== Vesicle transport protein (SFT2D2), Sus scrofa ==

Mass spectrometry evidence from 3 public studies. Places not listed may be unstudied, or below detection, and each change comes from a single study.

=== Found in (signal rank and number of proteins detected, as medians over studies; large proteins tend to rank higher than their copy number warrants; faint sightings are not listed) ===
  pancreatic ductal organoids  no. 980 of 8300 (1 study)
  pituitary gland  no. 2200 of 6400 (1 study)

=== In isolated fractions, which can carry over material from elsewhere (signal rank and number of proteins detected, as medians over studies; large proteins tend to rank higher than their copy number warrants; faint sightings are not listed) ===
  gastric parietal cells, tubulovesicles  no. 220 of 2400 (1 study)